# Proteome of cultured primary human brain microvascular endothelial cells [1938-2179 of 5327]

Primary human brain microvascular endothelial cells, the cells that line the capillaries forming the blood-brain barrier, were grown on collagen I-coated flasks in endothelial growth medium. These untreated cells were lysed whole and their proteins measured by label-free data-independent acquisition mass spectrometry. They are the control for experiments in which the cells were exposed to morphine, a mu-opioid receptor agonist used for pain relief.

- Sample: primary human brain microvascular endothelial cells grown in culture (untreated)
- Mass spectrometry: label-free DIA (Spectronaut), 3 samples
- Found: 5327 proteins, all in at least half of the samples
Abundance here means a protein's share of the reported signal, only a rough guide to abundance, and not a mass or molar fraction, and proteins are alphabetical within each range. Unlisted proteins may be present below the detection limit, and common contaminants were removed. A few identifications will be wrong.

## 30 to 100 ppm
- AAAS Aladin
- AACS Acetoacetyl-CoA synthetase
- AAMDC Mth938 domain-containing protein
- AARSD1 Alanyl-tRNA editing protein Aarsd1
- AASDHPPT L-aminoadipate-semialdehyde dehydrogenase-phosphopantetheinyl transferase
- ABCC1 Multidrug resistance-associated protein 1
- ABCD3 ATP-binding cassette sub-family D member 3
- ABHD10 Palmitoyl-protein thioesterase ABHD10, mitochondrial
- ABHD14B Putative protein-lysine deacylase ABHD14B
- ACOX1 Peroxisomal acyl-coenzyme A oxidase 1
- ACSS2 Acetyl-coenzyme A synthetase, cytoplasmic
- ADAM9 Disintegrin and metalloproteinase domain-containing protein 9
- AGK Acylglycerol kinase, mitochondrial
- AGL Glycogen debranching enzyme
- AHCYL1 S-adenosylhomocysteine hydrolase-like protein 1
- ALDH3A2 Aldehyde dehydrogenase family 3 member A2
- ALDH4A1 Delta-1-pyrroline-5-carboxylate dehydrogenase, mitochondrial
- ANKHD1 Ankyrin repeat and KH domain-containing protein 1
- ANP32E Acidic leucine-rich nuclear phosphoprotein 32 family member E
- AP1S2 AP-1 complex subunit sigma-2
- APPL1 DCC-interacting protein 13-alpha
- ARF6 ADP-ribosylation factor 6
- ARFGAP1 ADP-ribosylation factor GTPase-activating protein 1
- ARFGEF1 Brefeldin A-inhibited guanine nucleotide-exchange protein 1
- ARHGAP29 Rho GTPase-activating protein 29
- ARL8B ADP-ribosylation factor-like protein 8B
- ATP13A1 Endoplasmic reticulum transmembrane helix translocase
- ATP5MD
- ATP6V0A1 V-type proton ATPase 116 kDa subunit a 1
- ATXN10 Ataxin-10
- BCCIP BRCA2 and CDKN1A-interacting protein
- BRK1 Protein BRICK1
- CCDC6 Coiled-coil domain-containing protein 6
- CCS Copper chaperone for superoxide dismutase
- CD63 CD63 antigen
- CDK17 Cyclin-dependent kinase 17
- CDK5RAP3 CDK5 regulatory subunit-associated protein 3
- CHERP Calcium homeostasis endoplasmic reticulum protein
- CNPY4 Protein canopy homolog 4
- CNRIP1 CB1 cannabinoid receptor-interacting protein 1
- COL4A2 Collagen alpha-2(IV) chain
- COPG2 Coatomer subunit gamma-2
- COPS3 COP9 signalosome complex subunit 3
- COPS7A COP9 signalosome complex subunit 7a
- CPNE2 Copine-2
- CTNNBL1 Beta-catenin-like protein 1
- CTSC Dipeptidyl peptidase 1
- CTTNBP2NL CTTNBP2 N-terminal-like protein
- CUL3 Cullin-3
- CUL5 Cullin-5
- CZIB CXXC motif containing zinc binding protein
- DCTPP1 dCTP pyrophosphatase 1
- DDRGK1 DDRGK domain-containing protein 1
- DDX27 Probable ATP-dependent RNA helicase DDX27
- DERL1 Derlin-1
- DHRS4 Dehydrogenase/reductase SDR family member 4
- DIABLO Diablo IAP-binding mitochondrial protein
- DNAJC11 DnaJ homolog subfamily C member 11
- DNPEP Aspartyl aminopeptidase
- DNPH1 5-hydroxymethyl-dUMP N-hydrolase
- EEFSEC Selenocysteine-specific elongation factor
- ELOC Elongin-C
- ELP3 Elongator complex protein 3
- EMG1 Ribosomal RNA small subunit methyltransferase NEP1
- EPHB2 Ephrin type-B receptor 2
- ERG28 Ergosterol biosynthetic protein 28 homolog
- ERMP1 Endoplasmic reticulum metallopeptidase 1
- EXOC2 Exocyst complex component 2
- EXOSC10 Exosome complex component 10
- EXOSC6 Exosome complex component MTR3
- FADS2 Acyl-CoA 6-desaturase
- FAHD1 Oxaloacetate tautomerase FAHD1, mitochondrial
- FAHD2A Oxaloacetate tautomerase FAHD2A, mitochondrial
- FAM98B Protein FAM98B
- FKBP11 Peptidyl-prolyl cis-trans isomerase FKBP11
- FTO Alpha-ketoglutarate-dependent dioxygenase FTO
- GGCT Gamma-glutamylcyclotransferase
- GOLGA2 Golgin subfamily A member 2
- HDAC7 Histone deacetylase 7
- HIBCH 3-hydroxyisobutyryl-CoA hydrolase, mitochondrial
- HMGA2 High mobility group protein HMGI-C
- HSPA4L Heat shock 70 kDa protein 4L
- HTATIP2 Protein HTATIP2
- IDH3G Isocitrate dehydrogenase [NAD] subunit gamma, mitochondrial
- IER3IP1 Immediate early response 3-interacting protein 1
- IRF2BP2 Interferon regulatory factor 2-binding protein 2
- ISYNA1 Inositol-3-phosphate synthase 1
- ITGA3 Integrin alpha-3
- IVD Isovaleryl-CoA dehydrogenase, mitochondrial
- JAM3 Junctional adhesion molecule C
- KDR Vascular endothelial growth factor receptor 2
- KIF13B Kinesin-like protein KIF13B
- KPNA1 Importin subunit alpha-5
- LAS1L Ribosomal biogenesis protein LAS1L
- LEMD2 LEM domain-containing protein 2
- LOXL2 Lysyl oxidase homolog 2
- LPCAT1 Lysophosphatidylcholine acyltransferase 1
- LRRFIP1 Leucine-rich repeat flightless-interacting protein 1
- LRRFIP2 Leucine-rich repeat flightless-interacting protein 2
- LSG1 Large subunit GTPase 1 homolog
- LSM6 U6 snRNA-associated Sm-like protein LSm6
- LYPLAL1 Lysophospholipase-like protein 1
- MCMBP Mini-chromosome maintenance complex-binding protein
- MFGE8 Lactadherin
- MGAT1 Alpha-1,3-mannosyl-glycoprotein 2-beta-N-acetylglucosaminyltransferase
- MGST2 Microsomal glutathione S-transferase 2
- MLKL Mixed lineage kinase domain-like protein
- MPZL2 Myelin protein zero-like protein 2
- MRE11 Double-strand break repair protein MRE11
- MRPL15 Large ribosomal subunit protein uL15m
- MRPL22 Large ribosomal subunit protein uL22m
- MRPL23 Large ribosomal subunit protein uL23m
- MRPL4 Large ribosomal subunit protein uL4m
- MRPL45 Large ribosomal subunit protein mL45
- MRPL9 Large ribosomal subunit protein bL9m
- MRPS2 Small ribosomal subunit protein uS2m
- MRPS7 Small ribosomal subunit protein uS7m
- MSH6 DNA mismatch repair protein Msh6
- MTX1 Metaxin-1
- MYADM Myeloid-associated differentiation marker
- MYO9B Unconventional myosin-IXb
- NAA25 N-alpha-acetyltransferase 25, NatB auxiliary subunit
- NCOA5 Nuclear receptor coactivator 5
- NDUFA6 NADH dehydrogenase [ubiquinone] 1 alpha subcomplex subunit 6
- NDUFC2 NADH dehydrogenase [ubiquinone] 1 subunit C2
- NFKB1 Nuclear factor NF-kappa-B p105 subunit
- NFU1 NFU1 iron-sulfur cluster scaffold homolog, mitochondrial
- NME3 Nucleoside diphosphate kinase 3
- NOC2L Nucleolar complex protein 2 homolog
- NOLC1 Nucleolar and coiled-body phosphoprotein 1
- NPM3 Nucleoplasmin-3
- NPTN Neuroplastin
- NTMT1 N-terminal Xaa-Pro-Lys N-methyltransferase 1
- NUP37 Nucleoporin Nup37
- NUP50 Nuclear pore complex protein Nup50
- NUP54 Nucleoporin p54
- NUP62 Nuclear pore glycoprotein p62
- NXF1 Nuclear RNA export factor 1
- OGA Protein O-GlcNAcase
- OGFR Opioid growth factor receptor
- OVCA2 Esterase OVCA2
- OXCT1 Succinyl-CoA:3-ketoacid coenzyme A transferase 1, mitochondrial
- PALD1 Paladin
- PALLD Palladin
- PCBD1 Pterin-4-alpha-carbinolamine dehydratase
- PCYT2 Ethanolamine-phosphate cytidylyltransferase
- PDCD10 Programmed cell death protein 10
- PDE12 2',5'-phosphodiesterase 12
- PDPR Pyruvate dehydrogenase phosphatase regulatory subunit, mitochondrial
- PFDN4 Prefoldin subunit 4
- PFDN5 Prefoldin subunit 5
- PHF5A PHD finger-like domain-containing protein 5A
- PIGT GPI-anchor transamidase component PIGT
- PLBD2 Putative phospholipase B-like 2
- PLP2 Proteolipid protein 2
- PLSCR3 Phospholipid scramblase 3
- PLXNA2 Plexin-A2
- POFUT1 GDP-fucose protein O-fucosyltransferase 1
- PPA2 Inorganic pyrophosphatase 2, mitochondrial
- PPID Peptidyl-prolyl cis-trans isomerase D
- PPP1R8 Nuclear inhibitor of protein phosphatase 1
- PPP4R1 Serine/threonine-protein phosphatase 4 regulatory subunit 1
- PRKRA Interferon-inducible double-stranded RNA-dependent protein kinase activator A
- PRPF3 U4/U6 small nuclear ribonucleoprotein Prp3
- PSMG1 Proteasome assembly chaperone 1
- PTCD3 Small ribosomal subunit protein mS39
- PTGES2 Prostaglandin E synthase 2
- PTPRE Receptor-type tyrosine-protein phosphatase epsilon
- PTPRF Receptor-type tyrosine-protein phosphatase F
- RAB35 Ras-related protein Rab-35
- RAB8A Ras-related protein Rab-8A
- RAC3 Ras-related C3 botulinum toxin substrate 3
- RBM10
- RCN2 Reticulocalbin-2
- REEP5 Receptor expression-enhancing protein 5
- RFTN1 Raftlin
- RHEB GTP-binding protein Rheb
- ROCK1 Rho-associated protein kinase 1
- RRAGC Ras-related GTP-binding protein C
- RRM2B Ribonucleoside-diphosphate reductase subunit M2 B
- RRP12 RRP12-like protein
- RRP9 U3 small nucleolar RNA-interacting protein 2
- RTCA RNA 3'-terminal phosphate cyclase
- SAFB2 Scaffold attachment factor B2
- SAP18 Histone deacetylase complex subunit SAP18
- SCRIB
- SDF4 45 kDa calcium-binding protein
- SEC62 Translocation protein SEC62
- SELENOF Selenoprotein F
- SH3BP4 SH3 domain-binding protein 4
- SLC12A4 Solute carrier family 12 member 4
- SLC16A1 Monocarboxylate transporter 1
- SLC27A3 Long-chain fatty acid transport protein 3
- SLC30A7 Zinc transporter 7
- SMARCA4 SWI/SNF-related matrix-associated actin-dependent regulator of chromatin subfamily A member 4
- SMCHD1 Structural maintenance of chromosomes flexible hinge domain-containing protein 1
- SNRPGP15/SNRPG Putative small nuclear ribonucleoprotein G-like protein 15
- SNX17 Sorting nexin-17
- SNX5 Sorting nexin-5
- SORBS2 Sorbin and SH3 domain-containing protein 2
- SPCS1 Signal peptidase complex subunit 1
- STAT5B Signal transducer and activator of transcription 5B
- STIM1 Stromal interaction molecule 1
- STUB1 E3 ubiquitin-protein ligase CHIP
- SULT1B1 Sulfotransferase 1B1
- SYNJ2BP Synaptojanin-2-binding protein
- TACC1 Transforming acidic coiled-coil-containing protein 1
- TAOK2 Serine/threonine-protein kinase TAO2
- TAPBP Tapasin
- TBC1D13 TBC1 domain family member 13
- TBL2 Transducin beta-like protein 2
- TBL3 Transducin beta-like protein 3
- THEM6 Protein THEM6
- TKFC Triokinase/FMN cyclase
- TMED3 Transmembrane emp24 domain-containing protein 3
- TMED4 Transmembrane emp24 domain-containing protein 4
- TMED5 Transmembrane emp24 domain-containing protein 5
- TOR1AIP2
- TRA2A Transformer-2 protein homolog alpha
- TRIM21 E3 ubiquitin-protein ligase TRIM21
- TRIP10 Cdc42-interacting protein 4
- TTC37
- TTC4 Tetratricopeptide repeat protein 4
- TYMS Thymidylate synthase
- UBE2E2 Ubiquitin-conjugating enzyme E2 E2
- UBE2O (E3-independent) E2 ubiquitin-conjugating enzyme
- UBE2V2 Ubiquitin-conjugating enzyme E2 variant 2
- UBE2Z Ubiquitin-conjugating enzyme E2 Z
- UBE3C Ubiquitin-protein ligase E3C
- USP39 Ubiquitin carboxyl-terminal hydrolase 39
- VPS11 Vacuolar protein sorting-associated protein 11 homolog
- WASH3P/WASH2P Putative WAS protein family homolog 3
- WBP11 WW domain-binding protein 11
- WDR36 WD repeat-containing protein 36
- WDR61
- XPOT Exportin-T
- YARS2 Tyrosine--tRNA ligase, mitochondrial
- YLPM1 YLP motif-containing protein 1
- YME1L1 ATP-dependent zinc metalloprotease YME1L1
- ZFR Zinc finger RNA-binding protein
- ZNF326 DBIRD complex subunit ZNF326
- ZPR1 Zinc finger protein ZPR1